## Candida albicans orf19.8300 (Serine-rich adhesin for platelets)

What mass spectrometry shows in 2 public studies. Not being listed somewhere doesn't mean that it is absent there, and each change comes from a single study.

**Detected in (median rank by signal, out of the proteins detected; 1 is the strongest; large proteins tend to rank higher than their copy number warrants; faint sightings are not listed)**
- cultured cells  no. 170 of 3300 (1 study)
- bone marrow-derived macrophages (Mus musculus with Candida albicans)  no. 2100 of 9300 (1 study)

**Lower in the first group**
- YNB-NAG vs YNB minimal medium — Candida albicans SC5314 cells — 1.7-fold (n=4)
- Spider medium vs YNB minimal medium — Candida albicans SC5314 cells — 1.5-fold (n=4)